Calm2 (Calmodulin 1) in Rattus norvegicus [A0A8I5XV89]

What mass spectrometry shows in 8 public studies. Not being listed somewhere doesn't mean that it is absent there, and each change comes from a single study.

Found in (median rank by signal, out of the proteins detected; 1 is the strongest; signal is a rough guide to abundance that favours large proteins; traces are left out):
• PC12 cells [rank 27 of 3600 (1 study)]
• bone marrow mesenchymal stromal cells [rank 270 of 7300 (1 study)]
• lung [rank 960 of 5100 (1 study)]
• skeletal muscle [rank 1300 of 3400 (1 study)]
• hippocampus [rank 2100 of 6500 (2 studies, 20 to 4100)]
• kidney [rank 2000 of 5100 (1 study)]
• R28 cells [rank 2900 of 4200 (1 study)]

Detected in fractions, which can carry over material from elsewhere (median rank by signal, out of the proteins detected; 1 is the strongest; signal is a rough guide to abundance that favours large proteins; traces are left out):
• liver, microsomes [rank 500 of 5400 (1 study)]

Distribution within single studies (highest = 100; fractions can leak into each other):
• testis 100, lung 54, skeletal muscle 33, kidney 22

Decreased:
• bile acid diet (1% w/w, 10 days) vs control diet [colonic epithelial cells isolated from male Wistar Munich rats]: 1.3x (n=5)

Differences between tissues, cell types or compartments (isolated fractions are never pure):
• lung vs kidney [Rattus norvegicus]: 2.2x higher (n=4)
• leg muscle vs kidney [Rattus norvegicus]: 1.6x higher (n=4)
• testis vs kidney [Rattus norvegicus]: 4.2x higher (n=4)